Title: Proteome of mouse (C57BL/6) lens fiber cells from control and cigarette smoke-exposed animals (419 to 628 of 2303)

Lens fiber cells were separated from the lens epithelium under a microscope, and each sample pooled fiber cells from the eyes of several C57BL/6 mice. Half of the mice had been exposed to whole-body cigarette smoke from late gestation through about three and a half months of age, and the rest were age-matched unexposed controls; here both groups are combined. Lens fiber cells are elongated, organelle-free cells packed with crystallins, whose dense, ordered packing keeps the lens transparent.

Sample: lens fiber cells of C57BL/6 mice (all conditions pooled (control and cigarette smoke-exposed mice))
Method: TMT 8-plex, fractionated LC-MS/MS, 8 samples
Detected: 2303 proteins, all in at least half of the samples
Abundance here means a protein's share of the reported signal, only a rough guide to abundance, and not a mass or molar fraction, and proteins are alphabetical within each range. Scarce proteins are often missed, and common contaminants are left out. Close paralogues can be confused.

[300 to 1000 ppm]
Gene name	Protein name
Aars1	Alanine--tRNA ligase, cytoplasmic
Acad11	Acyl-CoA dehydrogenase family member 11
Acly	ATP-citrate synthase
Actn2	Alpha-actinin-2
Adprh	ADP-ribosylhydrolase ARH1
Agl	Amylo-1,6-glucosidase, 4-alpha-glucanotransferase
Aimp1	Aminoacyl tRNA synthase complex-interacting multifunctional protein 1
Ak1	Adenylate kinase isoenzyme 1
Akap2	A-kinase anchor protein 2
Akr1a1	Aldo-keto reductase family 1 member A1
Akr1e2	1,5-anhydro-D-fructose reductase
Aldh1a7	Aldehyde dehydrogenase, cytosolic 1
Aldh9a1	4-trimethylaminobutyraldehyde dehydrogenase
Amph	Amphiphysin
Anp32a	Acidic leucine-rich nuclear phosphoprotein 32 family member A
Anxa4	Annexin A4
Arcn1	Coatomer subunit delta
Arf5	ADP-ribosylation factor 5
Arhgap1	Rho GTPase-activating protein 1
Arl2	ADP-ribosylation factor-like protein 2
Arpc4	Actin-related protein 2/3 complex subunit 4
Asl	Argininosuccinate lyase
Atp6v1c1	V-type proton ATPase subunit C 1
Ca2	Carbonic anhydrase 2
Cab39	Calcium-binding protein 39
Cacybp	Calcyclin-binding protein
Caprin2	Caprin-2
Cat	Catalase
Cbr3	Carbonyl reductase [NADPH] 3
Cfl2	Cofilin-2
Clic5	Chloride intracellular channel protein 5
Coasy	Bifunctional coenzyme A synthase
Copb2	Coatomer subunit beta'
Cops3	COP9 signalosome complex subunit 3
Cops5	COP9 signalosome complex subunit 5
Cops6	COP9 signalosome complex subunit 6
Cops7a	COP9 signalosome complex subunit 7a
Cpne3	Copine-3
Cryz	Quinone oxidoreductase
Csnk2a1	Casein kinase II subunit alpha
Ctps1	CTP synthase 1
Cul4a	Cullin-4A
Dctn3	Dynactin subunit 3
Ddah1	N(G),N(G)-dimethylarginine dimethylaminohydrolase 1
Ddx1	ATP-dependent RNA helicase DDX1
Ddx19a	ATP-dependent RNA helicase DDX19A
Dis3l2	DIS3-like exonuclease 2
Dnpep	Aspartyl aminopeptidase
Dync1li1	Cytoplasmic dynein 1 light intermediate chain 1
Dynll1	Dynein light chain 1, cytoplasmic
Ehd1	EH domain-containing protein 1
Eif3f	Eukaryotic translation initiation factor 3 subunit F
Eif3k	Eukaryotic translation initiation factor 3 subunit K
Eif3m	Eukaryotic translation initiation factor 3 subunit M
Eif4a2	Eukaryotic initiation factor 4A-II
Eif4g1	Eukaryotic translation initiation factor 4 gamma 1
Elob	Elongin-B
Epha2	Ephrin type-A receptor 2
Ephx2	Bifunctional epoxide hydrolase 2
Esd	S-formylglutathione hydrolase
Fdps	Farnesyl pyrophosphate synthase
Gm20431	Predicted gene 20431
Gm45713	Predicted gene 45713
Gps1	COP9 signalosome complex subunit 1
Gpx1	Glutathione peroxidase 1
Gpx4	Phospholipid hydroperoxide glutathione peroxidase GPX4
Grb2	Growth factor receptor-bound protein 2
Grhpr	Glyoxylate reductase/hydroxypyruvate reductase
Gstm7	Glutathione S-transferase Mu 7
Gsto1	Glutathione S-transferase omega-1
Gyg	Glycogenin
H4c1	Histone H4
Hbs1l	HBS1-like protein
Hebp2	Heme-binding protein 2
Hectd1	E3 ubiquitin-protein ligase HECTD1
Herc4	Probable E3 ubiquitin-protein ligase HERC4
Hint1	Adenosine 5'-monophosphoramidase HINT1
Hist1h2bq	Histone H2B
Hmox1	Heme oxygenase 1
Hnrnpk	Heterogeneous nuclear ribonucleoprotein K
Hprt1	Hypoxanthine-guanine phosphoribosyltransferase
Hspa9	Stress-70 protein, mitochondrial
Hspd1	60 kDa heat shock protein, mitochondrial
Hspe1	10 kDa heat shock protein, mitochondrial
Impa1	Inositol-1-monophosphatase
Impdh2	Inosine-5'-monophosphate dehydrogenase 2
Ipo4	Importin-4
Itpa	Inosine triphosphate pyrophosphatase
Ivns1abp	Influenza virus NS1A-binding protein homolog
Kars	Lysine--tRNA ligase
Kpna4	Importin subunit alpha-3
Lctl	Lactase-like protein
Lims1	LIM and senescent cell antigen-like-containing domain protein
Lmna	Prelamin-A/C
Lmnb1	Lamin-B1
Maged1	Melanoma-associated antigen D1
Man2c1	Alpha-mannosidase 2C1
Marcks	Myristoylated alanine-rich C-kinase substrate
Mdh2	Malate dehydrogenase, mitochondrial
Memo1	Protein MEMO1
Metap1	Methionine aminopeptidase 1
Mettl26	Methyltransferase-like 26
Mgarp	Protein MGARP
Mip	Lens fiber major intrinsic protein
Mocs2	Molybdopterin synthase catalytic subunit
Mthfd1	C-1-tetrahydrofolate synthase, cytoplasmic
Napa	Alpha-soluble NSF attachment protein
Ncl	Nucleolin
Ndufa13	NADH dehydrogenase [ubiquinone] 1 alpha subcomplex subunit 13
Ndufb5	NADH dehydrogenase [ubiquinone] 1 beta subcomplex subunit 5, mitochondrial
Nek9	Serine/threonine-protein kinase Nek9
Nif3l1	NIF3-like protein 1
Nsfl1c	NSFL1 cofactor p47
Nxn	Nucleoredoxin
Pak2	Serine/threonine-protein kinase PAK 2
Pcmt1	Protein-L-isoaspartate O-methyltransferase
Pdia3	Protein disulfide-isomerase A3
Pepd	Xaa-Pro dipeptidase
Pgls	6-phosphogluconolactonase
Plaa	Phospholipase A-2-activating protein
Ppid	Peptidyl-prolyl cis-trans isomerase D
Prkca	Protein kinase C
Prpsap1	MCG6846, isoform CRA_c
Psmb2	Proteasome subunit beta type-2
Psmb3	Proteasome subunit beta type-3
Psmb6	Proteasome subunit beta type-6
Psmc4	26S proteasome regulatory subunit 6B
Psmd11	26S proteasome non-ATPase regulatory subunit 11
Psmd7	26S proteasome non-ATPase regulatory subunit 7
Psmd8	26S proteasome non-ATPase regulatory subunit 8
Psmd9	26S proteasome non-ATPase regulatory subunit 9
Psme4	Proteasome activator complex subunit 4
Q91V76	Ester hydrolase C11orf54 homolog
Qdpr	Dihydropteridine reductase
QNG1	Queuosine 5'-phosphate N-glycosylase/hydrolase
Rab14	Ras-related protein Rab-14
Rab6a	Ras-related protein Rab-6A
Rab7a	Ras-related protein Rab-7a
Rbp1	Retinol-binding protein 1
Rnpep	Aminopeptidase B
RO60	RNA-binding protein Ro60
Rpl11	Large ribosomal subunit protein uL5
Rpl12	Large ribosomal subunit protein uL11
Rpl13	Large ribosomal subunit protein eL13
Rpl14	Large ribosomal subunit protein eL14
Rpl21	Large ribosomal subunit protein eL21
Rpl23	Large ribosomal subunit protein uL14
Rpl23a	Large ribosomal subunit protein uL23
Rpl24	Large ribosomal subunit protein eL24
Rpl28	Large ribosomal subunit protein eL28
Rpl30	Large ribosomal subunit protein eL30
Rpl32	Large ribosomal subunit protein eL32
Rpl9	Large ribosomal subunit protein uL6
Rps10	Small ribosomal subunit protein eS10
Rps13	Small ribosomal subunit protein uS15
Rps15a	Small ribosomal subunit protein uS8
Rps5	Small ribosomal subunit protein uS7
Rtcb	RNA-splicing ligase RtcB homolog
Rufy3	Protein RUFY3
Sar1b	Small COPII coat GTPase SAR1B
Sept7	Septin-7
Sirt2	NAD-dependent protein deacetylase sirtuin-2
Slc25a4	ADP/ATP translocase 1
Smco3	Single-pass membrane and coiled-coil domain-containing protein 3
Snd1	Staphylococcal nuclease domain-containing protein 1
Snta1	Alpha-1-syntrophin
Sod1	Superoxide dismutase [Cu-Zn]
Sord	Sorbitol dehydrogenase
St13	Hsc70-interacting protein
Stat1	Signal transducer and activator of transcription
Stk38	Serine/threonine-protein kinase 38
Stk39	STE20/SPS1-related proline-alanine-rich protein kinase
Stub1	E3 ubiquitin-protein ligase CHIP
Tacc2	Transforming acidic coiled-coil-containing protein 2
Tnpo2	Transportin-2
Tpm4	Tropomyosin alpha-4 chain
Tubb5	Tubulin beta-5 chain
Tubb6	Tubulin beta-6 chain
Txn	Thioredoxin
Ube2k	Ubiquitin-conjugating enzyme E2 K
Ube2l3	Ubiquitin-conjugating enzyme E2 L3
Ube2n	Ubiquitin-conjugating enzyme E2 N
Ubr4	E3 ubiquitin-protein ligase UBR4
Usp14	Ubiquitin carboxyl-terminal hydrolase 14
Usp4	Ubiquitin carboxyl-terminal hydrolase 4
Vat1	Synaptic vesicle membrane protein VAT-1 homolog
Vbp1	Prefoldin subunit 3
Xpnpep1	X-prolyl aminopeptidase (Aminopeptidase P) 1, soluble, isoform CRA_b
Ykt6	Synaptobrevin homolog YKT6

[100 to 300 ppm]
Gene name	Protein name
Ap1g1	AP-1 complex subunit gamma
Ap1m1	AP-1 complex subunit mu-1
Capns1	Calpain small subunit 1
Chmp4b	Charged multivesicular body protein 4b
Cttn	Src substrate cortactin
Dld	Dihydrolipoyl dehydrogenase, mitochondrial
Gipc1	PDZ domain-containing protein GIPC1
Hagh	Hydroxyacylglutathione hydrolase, mitochondrial
Hdgf	Hepatoma-derived growth factor
Hdhd2	Haloacid dehalogenase-like hydrolase domain-containing protein 2
Iqgap1	Ras GTPase-activating-like protein IQGAP1
Mapre2	Microtubule-associated protein RP/EB family member 2
Nit2	Omega-amidase NIT2
Pitpnb	Phosphatidylinositol transfer protein beta isoform
Ppp5c	Serine/threonine-protein phosphatase 5
Psmb1	Proteasome subunit beta type-1
Rpl18	Large ribosomal subunit protein eL18
Rpl34	Large ribosomal subunit protein eL34
S100a11	Protein S100-A11
Sbds	Ribosome maturation protein SBDS
Scrn2	Secernin-2